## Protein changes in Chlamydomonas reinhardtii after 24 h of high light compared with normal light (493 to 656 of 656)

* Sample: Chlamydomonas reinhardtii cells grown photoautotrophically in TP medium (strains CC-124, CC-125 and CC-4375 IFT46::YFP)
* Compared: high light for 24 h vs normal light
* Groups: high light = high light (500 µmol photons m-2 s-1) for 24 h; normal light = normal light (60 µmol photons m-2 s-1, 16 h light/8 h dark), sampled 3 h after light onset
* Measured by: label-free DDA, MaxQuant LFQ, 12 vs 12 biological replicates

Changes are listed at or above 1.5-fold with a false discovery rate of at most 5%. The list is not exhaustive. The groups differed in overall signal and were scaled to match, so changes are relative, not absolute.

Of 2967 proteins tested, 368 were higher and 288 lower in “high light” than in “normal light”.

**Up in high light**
{"Gene name": "RHM1", "Protein": "", "Fold": "1.7-fold"}
{"Gene name": "SMP9", "Protein": "Small nuclear ribonucleoprotein SmD1___(1 of 1) K11087 - small nuclear ribonucleoprotein D1 (SNRPD1, SMD1)", "Fold": "1.7-fold"}
{"Gene name": "CHLRE_11g477950v5", "Protein": "(1 of 4) PTHR16222//PTHR16222:SF17 - ADP-RIBOSYLGLYCOHYDROLASE // SUBFAMILY NOT NAMED", "Fold": "1.7-fold"}
{"Gene name": "CGL25", "Protein": "Hydroxyproline O-arabinosyl transferase 1___(1 of 16) PF14295 - PAN domain (PAN_4)", "Fold": "1.7-fold"}
{"Gene name": "CHLRE_11g477500v5", "Protein": "TMEM205-like domain-containing protein", "Fold": "1.7-fold"}
{"Gene name": "CHLRE_09g402256v5", "Protein": "(1 of 3) 3.4.11.1 - Leucyl aminopeptidase / Peptidase S", "Fold": "1.7-fold"}
{"Gene name": "GTR26", "Protein": "Dolichyl-diphosphooligosaccharide-protein glycosyltransferase___(1 of 1) K12670 - oligosaccharyltransferase complex subunit beta (WBP1)", "Fold": "1.7-fold"}
{"Gene name": "CHLRE_09g401350v5", "Protein": "//unknown protein//", "Fold": "1.7-fold"}
{"Gene name": "CHLRE_03g154950v5", "Protein": "Glutathione S-transferase___(1 of 3) K07393 - putative glutathione S-transferase (ECM4)", "Fold": "1.7-fold"}
{"Gene name": "CHLRE_17g715350v5", "Protein": "(1 of 1) K12493 - ADP-ribosylation factor GTPase-activating protein 2/3 (ARFGAP2_3)", "Fold": "1.7-fold"}
{"Gene name": "CHLRE_12g555200v5", "Protein": "(1 of 1) PTHR21780:SF0 - TRANSMEMBRANE PROTEIN 209", "Fold": "1.7-fold"}
{"Gene name": "Cre06.g252700.t1.2", "Protein": "Splicing factor 3a, subunit 2___(1 of 1) K12826 - splicing factor 3A subunit 2 (SF3A2, SAP62)", "Fold": "1.6-fold"}
{"Gene name": "CRT2", "Protein": "Calreticulin", "Fold": "1.6-fold"}
{"Gene name": "CPL9", "Protein": "Conserved in the Plant Lineage___(1 of 4) PF03364 - Polyketide cyclase / dehydrase and lipid transport (Polyketide_cyc)", "Fold": "1.6-fold"}
{"Gene name": "FAP280", "Protein": "Flagellar Associated Protein 280, transcriptional coactivator-like___(1 of 1) K03627 - putative transcription factor (MBF1)", "Fold": "1.6-fold"}
{"Gene name": "CHLRE_16g671100v5", "Protein": "(1 of 1) K12177 - COP9 signalosome complex subunit 3 (COPS3, CSN3)", "Fold": "1.6-fold"}
{"Gene name": "CHLRE_03g175750v5", "Protein": "(1 of 1) PTHR12461:SF2 - JMJC DOMAIN-CONTAINING PROTEIN 7", "Fold": "1.6-fold"}
{"Gene name": "SPP1B", "Protein": "Signal peptide peptidase___(1 of 1) PF00574//PF01343", "Fold": "1.6-fold"}
{"Gene name": "CHLRE_07g339250v5", "Protein": "(1 of 1) K12611 - mRNA-decapping enzyme 1B (DCP1B)", "Fold": "1.6-fold"}
{"Gene name": "CRB3", "Protein": "RNA-binding protein C3, CELF family, subunit of CHLAMY1___(1 of 2) K13207 - CUG-BP- and ETR3-like factor (CUGBP, BRUNOL, CELF)", "Fold": "1.6-fold"}
{"Gene name": "CCT4", "Protein": "T-complex protein 1, delta subunit___(1 of 1) K09496 - T-complex protein 1 subunit delta (CCT4)", "Fold": "1.6-fold"}
{"Gene name": "FAP206", "Protein": "Flagellar Associated Protein 206___(1 of 1) PTHR21442:SF0 - UPF0704 PROTEIN C6ORF165", "Fold": "1.6-fold"}
{"Gene name": "SMP8", "Protein": "U6 snRNA-associated Sm-like small nuclear riboprotein LSm3___(1 of 1) K12622 - U6 snRNA-associated Sm-like protein LSm3 (LSM3)", "Fold": "1.6-fold"}
{"Gene name": "VPS45", "Protein": "SM/Sec1-family protein___(1 of 1) K12479 - vacuolar protein sorting-associated protein 45 (VPS45)", "Fold": "1.6-fold"}
{"Gene name": "LPA1", "Protein": "Translation elongation factor EFG/EF2, LepA-related___(1 of 1) K03596 - GTP-binding protein LepA (lepA)", "Fold": "1.6-fold"}
{"Gene name": "TOR1", "Protein": "Target of rapamycin___(1 of 1) K07203 - FKBP12-rapamycin complex-associated protein (FRAP)", "Fold": "1.6-fold"}
{"Gene name": "CHLRE_01g034451v5", "Protein": "(1 of 1) K14012 - UBX domain-containing protein 1 (SHP1, UBX1, NSFL1C)", "Fold": "1.6-fold"}
{"Gene name": "CHLRE_16g688302v5", "Protein": "Uncharacterized protein", "Fold": "1.6-fold"}
{"Gene name": "PBA2", "Protein": "20S proteasome beta subunit A2___(1 of 2) K02738 - 20S proteasome subunit beta 1 (PSMB6)", "Fold": "1.6-fold"}
{"Gene name": "AP4E1", "Protein": "Epsilon4-Adaptin___(1 of 1) K12400 - AP-4 complex subunit epsilon-1 (AP4E1)", "Fold": "1.6-fold"}
{"Gene name": "WHI", "Protein": "Whirly domain protein___(1 of 1) PTHR31745//PTHR31745:SF1 - FAMILY NOT NAMED // SINGLE-STRANDED DNA-BINDING PROTEIN WHY2, MITOCHONDRIAL", "Fold": "1.6-fold"}
{"Gene name": "RPN9", "Protein": "26S proteasome regulatory subunit___(1 of 1) K03039 - 26S proteasome regulatory subunit N9 (PSMD13, RPN9)", "Fold": "1.6-fold"}
{"Gene name": "CPLD29", "Protein": "(1 of 1) 5.3.3.1 - Steroid Delta-isomerase / Steroid isomerase", "Fold": "1.6-fold"}
{"Gene name": "CHLRE_17g726050v5", "Protein": "Similar to Ubiquitin-Specific Protease___(1 of 1) K11843 - ubiquitin carboxyl-terminal hydrolase 14", "Fold": "1.6-fold"}
{"Gene name": "CHLRE_09g391949v5", "Protein": "(1 of 1) PTHR23139//PTHR23139:SF61 - RNA-BINDING PROTEIN // SUBFAMILY NOT NAMED", "Fold": "1.6-fold"}
{"Gene name": "ADH12", "Protein": "Alcohol dehydrogenase___(1 of 1) 1.6.5.5 - NADPH:quinone reductase / Zeta-crystallin", "Fold": "1.6-fold"}
{"Gene name": "CHLRE_09g387245v5", "Protein": "(1 of 1) PTHR13872//PTHR13872:SF1 - 60S RIBOSOMAL PROTEIN L35 // DOLICHYL-DIPHOSPHOOLIGOSACCHARIDE--PROTEIN GLYCOSYLTRANSFERASE SUBUNIT STT3B", "Fold": "1.6-fold"}
{"Gene name": "FKB15-4", "Protein": "Peptidyl-prolyl cis-trans isomerase, FKBP-type___(1 of 3) K09569 - FK506-binding protein 2", "Fold": "1.6-fold"}
{"Gene name": "CGLD14", "Protein": "Conserved in the Green Lineage and Diatoms___(1 of 1) PTHR31407//PTHR31407:SF17 - FAMILY NOT NAMED // PSBP DOMAIN-CONTAINING PROTEIN 3, CHLOROPLASTIC", "Fold": "1.6-fold"}
{"Gene name": "CHLRE_14g613350v5", "Protein": "(1 of 1) K14016 - ubiquitin fusion degradation protein 1 (UFD1)", "Fold": "1.6-fold"}
{"Gene name": "ADH11", "Protein": "Alcohol dehydrogenase___(1 of 2) PTHR11695//PTHR11695:SF264 - ALCOHOL DEHYDROGENASE RELATED // ZINC-BINDING ALCOHOL DEHYDROGENASE DOMAIN-CONTAINING PROTEIN 2", "Fold": "1.6-fold"}
{"Gene name": "FAP380", "Protein": "Flagellar Associated Membrane Protein 380", "Fold": "1.6-fold"}
{"Gene name": "GND1", "Protein": "6-phosphogluconate dehydrogenase, decarboxylating___(1 of 1) 1.1.1.44", "Fold": "1.6-fold"}
{"Gene name": "MPI1", "Protein": "Mannose-6-phosphate isomerase, type I___(1 of 1) 5.3.1.8 - Mannose-6-phosphate isomerase / Phosphomannose isomerase", "Fold": "1.6-fold"}
{"Gene name": "CHLRE_11g478240v5", "Protein": "(1 of 1) K12178 - COP9 signalosome complex subunit 4 (COPS4, CSN4)", "Fold": "1.6-fold"}
{"Gene name": "AP1B1", "Protein": "Beta1-Adaptin___(1 of 1) K12392 - AP-1 complex subunit beta-1 (AP1B1)", "Fold": "1.6-fold"}
{"Gene name": "CHLRE_02g081100v5", "Protein": "(1 of 2) PF02893 - GRAM domain (GRAM)", "Fold": "1.6-fold"}
{"Gene name": "CHLRE_06g282000v5", "Protein": "starch synthase", "Fold": "1.6-fold"}
{"Gene name": "CHLRE_02g074650v5", "Protein": "(1 of 1) PTHR23244//PTHR23244:SF315 - KELCH REPEAT DOMAIN // SUBFAMILY NOT NAMED", "Fold": "1.6-fold"}
{"Gene name": "CUL2", "Protein": "Ubiquitin ligase SCF complex subunit Cullin___(1 of 1) K10609 - cullin 4 (CUL4)", "Fold": "1.6-fold"}
{"Gene name": "CHLRE_12g554750v5", "Protein": "Ubiquitin-like Protein___(1 of 1) KOG4495 - RNA polymerase II transcription elongation factor Elongin/SIII, subunit elongin B", "Fold": "1.6-fold"}
{"Gene name": "TBA1", "Protein": "Translation factor for chloroplast psbA mRNA___(1 of 1) K00207 - dihydropyrimidine dehydrogenase (NADP+) (DPYD)", "Fold": "1.6-fold"}
{"Gene name": "RAB6", "Protein": "Small Rab-related GTPase___(1 of 1) K07893 - Ras-related protein Rab-6A (RAB6A)", "Fold": "1.6-fold"}
{"Gene name": "RB60", "Protein": "Protein disulfide isomerase 1___(1 of 1) K09580 - protein disulfide-isomerase A1 (PDIA1, P4HB)", "Fold": "1.6-fold"}
{"Gene name": "CYN20-3", "Protein": "Cyclophilin___(1 of 5) K03768 - peptidyl-prolyl cis-trans isomerase B (cyclophilin B)", "Fold": "1.6-fold"}
{"Gene name": "CPL1", "Protein": "Conserved in the Plant Lineage___(1 of 1) PF08642 - Histone deacetylation protein Rxt3 (Rxt3)", "Fold": "1.6-fold"}
{"Gene name": "PCN1", "Protein": "Proliferating cell nuclear antigen homolog___(1 of 1) K04802 - proliferating cell nuclear antigen (PCNA)", "Fold": "1.6-fold"}
{"Gene name": "CHLRE_01g058886v5", "Protein": "Uncharacterized protein", "Fold": "1.6-fold"}
{"Gene name": "CHLRE_07g326800v5", "Protein": "Serine/threonine protein phosphatase 5-like, catalytic subunit___(1 of 1) PTHR11668:SF21 - SERINE/THREONINE-PROTEIN PHOSPHATASE 5", "Fold": "1.6-fold"}
{"Gene name": "ZYS4", "Protein": "Zygote-specific protein___(1 of 2) PF00397//PF12796 - WW domain (WW) // Ankyrin repeats (3 copies) (Ank_2)", "Fold": "1.6-fold"}
{"Gene name": "GLC2B", "Protein": "Glucosidase IIb___(1 of 1) K08288 - protein kinase C substrate 80K-H (PRKCSH)", "Fold": "1.6-fold"}
{"Gene name": "AST2", "Protein": "Aspartate aminotransferase___(1 of 1) PTHR11751//PTHR11751:SF184 - SUBGROUP I AMINOTRANSFERASE RELATED // SUBFAMILY NOT NAMED", "Fold": "1.6-fold"}
{"Gene name": "CEP5", "Protein": "Cysteine endopeptidase___(1 of 1) PTHR12411:SF372 - PROTEIN TAG-329", "Fold": "1.6-fold"}
{"Gene name": "CHLRE_01g001100v5", "Protein": "//unknown protein//", "Fold": "1.6-fold"}
{"Gene name": "SNF7", "Protein": "Subunit of the ESCRT-III complex, SNF homolog___(1 of 1) K12194 - charged multivesicular body protein 4 (CHMP4, SNF7, VPS32)", "Fold": "1.6-fold"}
{"Gene name": "TOG1", "Protein": "Microtubule associated protein___(1 of 1) K16803 - cytoskeleton-associated protein 5 (CKAP5, XMAP215)", "Fold": "1.6-fold"}
{"Gene name": "CHLRE_12g503600v5", "Protein": "Leucine-Rich Repeat Protein___(1 of 15) PTHR23155 - LEUCINE-RICH REPEAT-CONTAINING PROTEIN", "Fold": "1.6-fold"}
{"Gene name": "ANS1", "Protein": "Anthranilate synthase, alpha subunit___(1 of 1) 2.1.1.148//4.1.3.27", "Fold": "1.6-fold"}
{"Gene name": "FAP48", "Protein": "Ryanodine-inositol 1,4,5-triphosphate receptor Ca2+ channel___(1 of 1) K04958 - inositol 1,4,5-triphosphate receptor type 1 (ITPR1)", "Fold": "1.6-fold"}
{"Gene name": "CHLRE_06g278097v5", "Protein": "putative mRNA export protein___(1 of 1) K14298 - mRNA export factor (RAE1, GLE2)", "Fold": "1.6-fold"}
{"Gene name": "TOP1", "Protein": "DNA topoisomerase I___(1 of 1) K03163 - DNA topoisomerase I", "Fold": "1.6-fold"}
{"Gene name": "CLC1", "Protein": "Clathrin light chain___(1 of 1) PTHR10639 - CLATHRIN LIGHT CHAIN", "Fold": "1.6-fold"}
{"Gene name": "MRL1", "Protein": "rbcL mRNA stabilization factor___(1 of 2) PF01535//PF13812 - PPR repeat (PPR) // Pentatricopeptide repeat domain (PPR_3)", "Fold": "1.5-fold"}
{"Gene name": "CHLRE_07g341550v5", "Protein": "Similar to HSP20-like Chaperones___(1 of 1) PTHR22932 - TELOMERASE-BINDING PROTEIN P23 HSP90 CO-CHAPERONE", "Fold": "1.5-fold"}
{"Gene name": "CHLRE_07g328400v5", "Protein": "(1 of 1) K13098 - RNA-binding protein FUS (TLS, FUS)", "Fold": "1.5-fold"}
{"Gene name": "SKP1", "Protein": "E3 ubiquitin ligase___(1 of 1) K03094 - S-phase kinase-associated protein 1 (SKP1, CBF3D)", "Fold": "1.5-fold"}
{"Gene name": "COPE1", "Protein": "Epsilon subunit of COP-I complex___(1 of 1) K17268 - coatomer protein complex, subunit epsilon (COPE)", "Fold": "1.5-fold"}
{"Gene name": "CHLRE_06g302750v5", "Protein": "(1 of 1) K13137 - serine-threonine kinase receptor-associated protein (STRAP, UNRIP)", "Fold": "1.5-fold"}
{"Gene name": "CHLRE_16g688550v5", "Protein": "Uncharacterized protein", "Fold": "1.5-fold"}
{"Gene name": "CHLRE_07g336200v5", "Protein": "(1 of 1) K11838 - ubiquitin carboxyl-terminal hydrolase 7 (USP7, UBP15)", "Fold": "1.5-fold"}
{"Gene name": "CYN20-1", "Protein": "Cyclophilin___(1 of 4) K01802 - peptidylprolyl isomerase (E5.2.1.8)", "Fold": "1.5-fold"}
{"Gene name": "ATG16", "Protein": "Autophagy related___(1 of 1) PTHR19878 - AUTOPHAGY PROTEIN 16-LIKE", "Fold": "1.5-fold"}
{"Gene name": "CHLRE_08g378000v5", "Protein": "(1 of 1) K18749 - protein LSM14 (LSM14, RAP55, SCD6)", "Fold": "1.5-fold"}
{"Gene name": "COPG1", "Protein": "Gamma subunit of COP-I complex___(1 of 1) K17267 - coatomer protein complex, subunit gamma (COPG)", "Fold": "1.5-fold"}
{"Gene name": "CHLRE_10g427150v5", "Protein": "Pre-mRNA splicing factor___(1 of 1) K12870 - pre-mRNA-splicing factor ISY1 (ISY1)", "Fold": "1.5-fold"}
{"Gene name": "CHLRE_02g074511v5", "Protein": "(1 of 2) PTHR10288//PTHR10288:SF145 - KH DOMAIN CONTAINING RNA BINDING PROTEIN // P-ELEMENT SOMATIC INHIBITOR, ISOFORM C", "Fold": "1.5-fold"}
{"Gene name": "CHLRE_12g556250v5", "Protein": "Septin-like protein___(1 of 1) K16944 - septin 7 (SEPT7, CDC3)", "Fold": "1.5-fold"}
{"Gene name": "CHLRE_01g032450v5", "Protein": "(1 of 4) K06816 - golgi apparatus protein 1 (GLG1, ESL1)", "Fold": "1.5-fold"}
{"Gene name": "MAP1D", "Protein": "Methionine aminopeptidase___(1 of 1) PTHR10804:SF82 - METHIONINE AMINOPEPTIDASE 1D, MITOCHONDRIAL", "Fold": "1.5-fold"}
{"Gene name": "CHLRE_09g396326v5", "Protein": "(1 of 2) PF02213 - GYF domain (GYF)", "Fold": "1.5-fold"}
{"Gene name": "CHLRE_12g551800v5", "Protein": "(1 of 25) PF00293 - NUDIX domain (NUDIX)", "Fold": "1.5-fold"}
{"Gene name": "CHLRE_03g177500v5", "Protein": "(1 of 2) K17279 - receptor expression-enhancing protein 5/6 (REEP5_6)", "Fold": "1.5-fold"}
{"Gene name": "CEP6", "Protein": "Cysteine endopeptidase___(1 of 1) PTHR12411//PTHR12411:SF332 - CYSTEINE PROTEASE FAMILY C1-RELATED // SUBFAMILY NOT NAMED", "Fold": "1.5-fold"}
{"Gene name": "UBQ2", "Protein": "Bi-ubiquitin___(1 of 1) K12158 - ubiquitin-like protein Nedd8 (NEDD8)", "Fold": "1.5-fold"}
{"Gene name": "CHLRE_16g675350v5", "Protein": "(1 of 1) 3.4.14.10 - Tripeptidyl-peptidase II / Tripeptidyl peptidase", "Fold": "1.5-fold"}
{"Gene name": "CHLRE_09g412750v5", "Protein": "(1 of 1) K06228 - fused (FU)", "Fold": "1.5-fold"}
{"Gene name": "SEC61G", "Protein": "SEC61-gamma subunit of ER translocon___(1 of 1) K07342 - protein transport protein SEC61 subunit gamma and related proteins (SEC61G, SSS1, secE)", "Fold": "1.5-fold"}
{"Gene name": "FAP332", "Protein": "Flagellar Associated Protein 332___(1 of 2) PTHR11711:SF181 - ADP-RIBOSYLATION FACTOR A1F", "Fold": "1.5-fold"}
{"Gene name": "ACLA1", "Protein": "ATP citrate lyase, subunit A___(1 of 2) 2.3.3.8 - ATP citrate synthase / Citric cleavage enzyme", "Fold": "1.5-fold"}
{"Gene name": "CHLRE_16g668350v5", "Protein": "(1 of 1) PF07889 - Protein of unknown function (DUF1664) (DUF1664)", "Fold": "1.5-fold"}
{"Gene name": "CHLRE_09g397660v5", "Protein": "//unknown protein//", "Fold": "1.5-fold"}
{"Gene name": "HSLU1", "Protein": "ATP-dependent subunit of the HslUV protease___(1 of 2) K03667 - ATP-dependent HslUV protease ATP-binding subunit HslU (hslU)", "Fold": "1.5-fold"}
{"Gene name": "CHLRE_02g142351v5", "Protein": "(1 of 2) K15631 - molybdenum cofactor sulfurtransferase (ABA3)", "Fold": "1.5-fold"}
{"Gene name": "CHLRE_03g194350v5", "Protein": "//unknown protein//", "Fold": "1.5-fold"}
{"Gene name": "CHLRE_06g273550v5", "Protein": "//unknown protein//", "Fold": "1.5-fold"}
{"Gene name": "CHLRE_06g255400v5", "Protein": "(1 of 1) K12857 - Prp8 binding protein (SNRNP40, PRP8BP)", "Fold": "1.5-fold"}
{"Gene name": "CHLRE_16g675450v5", "Protein": "Short-chain dehydrogenase/reductase___(1 of 1) PTHR24322//PTHR24322:SF383 - FAMILY NOT NAMED // L-XYLULOSE REDUCTASE-RELATED", "Fold": "1.5-fold"}
{"Gene name": "POA7", "Protein": "20S proteasome alpha subunit G___(1 of 1) K02727 - 20S proteasome subunit alpha 7 (PSMA3)", "Fold": "1.5-fold"}
{"Gene name": "CHLRE_16g673550v5", "Protein": "Methylthioribose-1-phosphate isomerase", "Fold": "1.5-fold"}
{"Gene name": "HSP70G", "Protein": "ER-located HSP110/SSE-like protein___(1 of 1) K09486 - hypoxia up-regulated 1 (HYOU1)", "Fold": "1.5-fold"}
{"Gene name": "TRXH1", "Protein": "Thioredoxin h2, cytosolic___(1 of 8) K03671 - thioredoxin 1 (trxA)", "Fold": "1.5-fold"}
{"Gene name": "PBE1", "Protein": "20S proteasome beta subunit E, type beta 5___(1 of 1) K02737 - 20S proteasome subunit beta 5 (PSMB5)", "Fold": "1.5-fold"}
{"Gene name": "VTE3", "Protein": "MPBQ/MSBQ methyltransferase, chloroplastic___(1 of 1) 2.1.1.295 - 2-methyl-6-phytyl-1,4-hydroquinone methyltransferase / MPBQ/MSBQ methyltransferase", "Fold": "1.5-fold"}
{"Gene name": "SNAPA1", "Protein": "Alpha-SNAP, SNARE complex protein___(1 of 1) K15296 - alpha-soluble NSF attachment protein (NAPA, SNAPA, SEC17)", "Fold": "1.5-fold"}
{"Gene name": "EFG5", "Protein": "U5 small nuclear ribonucleoprotein protein___(1 of 1) K12852 - 116 kDa U5 small nuclear ribonucleoprotein component (EFTUD2)", "Fold": "1.5-fold"}
{"Gene name": "CHLRE_03g191150v5", "Protein": "(1 of 1) PTHR23322//PTHR23322:SF6 - FAS-ASSOCIATED PROTEIN // UBX DOMAIN-CONTAINING PROTEIN 7", "Fold": "1.5-fold"}
{"Gene name": "INO1", "Protein": "Myo-inositol-1-phosphate synthase___(1 of 1) 5.5.1.4 - Inositol-3-phosphate synthase / Myo-inositol-1-phosphate synthase", "Fold": "1.5-fold"}
{"Gene name": "CHLRE_02g082450v5", "Protein": "//unknown protein//", "Fold": "1.5-fold"}
{"Gene name": "FTSH4", "Protein": "FtsH-like ATPase/metalloprotease___(1 of 1) K08955 - ATP-dependent metalloprotease", "Fold": "1.5-fold"}
{"Gene name": "CHLRE_08g378200v5", "Protein": "NAD(P)H-hydrate epimerase", "Fold": "1.5-fold"}

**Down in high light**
{"Symbol": "FKB16-8", "Description": "Peptidyl-prolyl cis-trans isomerase, FKBP-type___(1 of 14) KOG0544 - FKBP-type peptidyl-prolyl cis-trans isomerase", "Fold": "1.6-fold"}
{"Symbol": "CHLRE_12g542350v5", "Description": "Universal Stress-Domain Containing Protein___(1 of 2) PTHR31964:SF26 - SUGAR UTILIZATION REGULATORY PROTEIN IMP2", "Fold": "1.6-fold"}
{"Symbol": "CHLRE_06g307450v5", "Description": "SF3A1 splicing factor 3a, subunit 1___(1 of 1) K12825 - splicing factor 3A subunit 1 (SF3A1, SAP114)", "Fold": "1.6-fold"}
{"Symbol": "petB", "Description": "Cytochrome b6", "Fold": "1.6-fold"}
{"Symbol": "FAP12", "Description": "Lipase Domain Flagellar Associated Protein 12___(1 of 1) 3.1.1.34//3.1.1.79 - Lipoprotein lipase / Diglyceride lipase // Hormone-sensitive lipase / HSL", "Fold": "1.6-fold"}
{"Symbol": "TSE2", "Description": "Glutamyl/glutaminyl-tRNA synthetase___(1 of 2) 6.1.1.17 - Glutamate--tRNA ligase / Glutamyl-tRNA synthetase", "Fold": "1.6-fold"}
{"Symbol": "CHLRE_10g419950v5", "Description": "(1 of 5) PF00536 - SAM domain (Sterile alpha motif) (SAM_1)", "Fold": "1.6-fold"}
{"Symbol": "DPS1", "Description": "Dihydrodipicolinate synthase___(1 of 1) 4.3.3.7 - 4-hydroxy-tetrahydrodipicolinate synthase / Dihydrodipicolinate synthetase", "Fold": "1.6-fold"}
{"Symbol": "PDK1", "Description": "Putative pyruvate dehydrogenase kinase___(1 of 1) 2.7.11.4", "Fold": "1.5-fold"}
{"Symbol": "CHLRE_09g410250v5", "Description": "//unknown protein//", "Fold": "1.5-fold"}
{"Symbol": "CHLREDRAFT_24358", "Description": "Tektin", "Fold": "1.5-fold"}
{"Symbol": "CHLRE_09g395880v5", "Description": "//unknown protein//", "Fold": "1.5-fold"}
{"Symbol": "CGL73", "Description": "expressed protein Conserved in the Green Lineage___(1 of 2) PF11833 - Protein of unknown function (DUF3353) (DUF3353)", "Fold": "1.5-fold"}
{"Symbol": "Lhcb4", "Description": "Chlorophyll a-b binding protein CP29", "Fold": "1.5-fold"}
{"Symbol": "CHLRE_09g393358v5", "Description": "(1 of 1) K13199 - plasminogen activator inhibitor 1 RNA-binding protein (SERBP1)", "Fold": "1.5-fold"}
{"Symbol": "FAP235", "Description": "Flagellar Associated Protein 235___(1 of 3) PF03703 - Bacterial PH domain (bPH_2)", "Fold": "1.5-fold"}
{"Symbol": "CHLI1", "Description": "Magnesium chelatase subunit I, isoform 1___(1 of 2) PTHR32039//PTHR32039:SF9 - FAMILY NOT NAMED // MAGNESIUM-CHELATASE SUBUNIT CHLI-2, CHLOROPLASTIC", "Fold": "1.5-fold"}
{"Symbol": "PRPS5", "Description": "Chloroplast Ribosomal Protein S5___(1 of 2) K02988 - small subunit ribosomal protein S5 (RP-S5, MRPS5, rpsE)", "Fold": "1.5-fold"}
{"Symbol": "PETE", "Description": "Plastocyanin, chloroplastic", "Fold": "1.5-fold"}
{"Symbol": "rps2-2", "Description": "Putative ribosomal protein uS2-like", "Fold": "1.5-fold"}
{"Symbol": "CHLRE_07g348500v5", "Description": "//unknown protein//", "Fold": "1.5-fold"}
{"Symbol": "VIPP1", "Description": "Vesicle inducing protein in plastids 1___(1 of 2) K03969 - phage shock protein A (pspA)", "Fold": "1.5-fold"}
{"Symbol": "CHLRE_06g249750v5", "Description": "(1 of 1) PF07382//PF13374 - Histone H1-like nucleoprotein HC2 (HC2) // Tetratricopeptide repeat (TPR_10)", "Fold": "1.5-fold"}
{"Symbol": "METC", "Description": "Cystathionine beta-lyase___(1 of 1) 4.4.1.8 - Cystathionine beta-lyase / Cystine lyase", "Fold": "1.5-fold"}
{"Symbol": "CHLRE_08g372500v5", "Description": "(1 of 1) K11373 - elongator complex protein 1 (ELP1, IKI3, IKBKAP)", "Fold": "1.5-fold"}
{"Symbol": "ALD5", "Description": "Aldehyde dehydrogenase___(1 of 1) K00128 - aldehyde dehydrogenase (NAD+) (E1.2.1.3)", "Fold": "1.5-fold"}
{"Symbol": "CHLRE_07g340050v5", "Description": "(1 of 1) K14537 - nuclear GTP-binding protein (NUG2, GNL2)", "Fold": "1.5-fold"}
{"Symbol": "TSL1", "Description": "Leucyl-tRNA synthetase___(1 of 1) PTHR11946:SF7 - LEUCINE--TRNA LIGASE, MITOCHONDRIAL-RELATED", "Fold": "1.5-fold"}
{"Symbol": "PLAP10", "Description": "Plastid lipid associated protein___(1 of 16) PF04755 - PAP_fibrillin (PAP_fibrillin)", "Fold": "1.5-fold"}
{"Symbol": "CHLRE_01g007600v5", "Description": "(1 of 2) 5.5.1.6 - Chalcone isomerase / Chalcone--flavanone isomerase", "Fold": "1.5-fold"}
{"Symbol": "FAP113", "Description": "Membrane-associated hydroxyproline-rich glycoprotein 6___(1 of 2) PTHR16861 - GLYCOPROTEIN 38", "Fold": "1.5-fold"}
{"Symbol": "TRZ4", "Description": "RNase Z-like protein___(1 of 1) KOG2121 - Predicted metal-dependent hydrolase (beta-lactamase superfamily)", "Fold": "1.5-fold"}
{"Symbol": "CHLRE_13g566250v5", "Description": "//unknown protein//", "Fold": "1.5-fold"}
{"Symbol": "CHLRE_03g211745v5", "Description": "(1 of 1) K00666 - fatty-acyl-CoA synthase", "Fold": "1.5-fold"}
{"Symbol": "CHLRE_01g016950v5", "Description": "(1 of 1) 2.5.1.59 - Protein geranylgeranyltransferase type I / Type I protein geranyl-geranyltransferase", "Fold": "1.5-fold"}
{"Symbol": "TATB", "Description": "", "Fold": "1.5-fold"}
{"Symbol": "PRPS16", "Description": "Chloroplast ribosomal protein S16___(1 of 1) K02959 - small subunit ribosomal protein S16 (RP-S16, MRPS16, rpsP)", "Fold": "1.5-fold"}
{"Symbol": "EFG8", "Description": "Translation elongation factor Tu family protein___(1 of 1) K02358 - elongation factor Tu (tuf, TUFM)", "Fold": "1.5-fold"}
{"Symbol": "CHLRE_12g501100v5", "Description": "tRNA (uracil-5-)-methyltransferase___(1 of 1) 2.1.1.190 - 23S rRNA (uracil(1939)-C(5))-methyltransferase / RNA uridine methyltransferase A", "Fold": "1.5-fold"}
{"Symbol": "PSBO", "Description": "Photosystem II Oxygen Evolution Enhancer protein 1___(1 of 1) K02716 - photosystem II oxygen-evolving enhancer protein 1 (psbO)", "Fold": "1.5-fold"}
{"Symbol": "CGLD7", "Description": "conserved, expressed esterase / lipase / thioesterase family protein___(1 of 1) 3.1.1.2 - Arylesterase / Paraoxonase", "Fold": "1.5-fold"}
{"Symbol": "CHLRE_06g261700v5", "Description": "(1 of 1) K14815 - mRNA turnover protein 4 (MRT4)", "Fold": "1.5-fold"}
{"Symbol": "atpE", "Description": "ATP synthase epsilon chain, chloroplastic", "Fold": "1.5-fold"}
{"Symbol": "CNX5", "Description": "Molybdopterin cofactor sulfurase___(1 of 1) PTHR14237//PTHR14237:SF30 - MOLYBDOPTERIN COFACTOR SULFURASE MOSC // MITOCHONDRIAL AMIDOXIME-REDUCING COMPONENT 1", "Fold": "1.5-fold"}